Importin-13 (cdm), Drosophila melanogaster [Q9VEC5]

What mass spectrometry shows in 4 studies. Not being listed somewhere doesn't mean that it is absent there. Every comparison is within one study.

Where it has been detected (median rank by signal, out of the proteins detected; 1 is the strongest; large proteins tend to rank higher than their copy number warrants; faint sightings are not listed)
whole body [rank 780 of 4300 (2 studies, 740 to 810)]
prepupa [rank 4100 of 6900 (1 study)]

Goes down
indirect flight muscles of adult Drosophila melanogaster | salm knockdown vs wild type | 1.8-fold (n=2)

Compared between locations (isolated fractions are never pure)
Drosophila melanogaster | jump muscle vs flight muscle | 7.7-fold lower (n=2)